QTRT2, Queuine tRNA-ribosyltransferase accessory subunit 2 in Sus scrofa

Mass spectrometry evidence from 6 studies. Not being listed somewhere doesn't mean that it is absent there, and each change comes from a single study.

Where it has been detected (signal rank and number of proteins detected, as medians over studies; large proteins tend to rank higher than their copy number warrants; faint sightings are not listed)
* pancreas: no. 3200 of 6500 (2 studies, 2600 to 3800)
* pancreatic ductal organoids: no. 3600 of 8300 (1 study)
* liver: no. 3300 of 5600 (1 study)
* anterior pituitary cells: no. 4100 of 6400 (1 study)
* pituitary gland: no. 4300 of 6400 (1 study)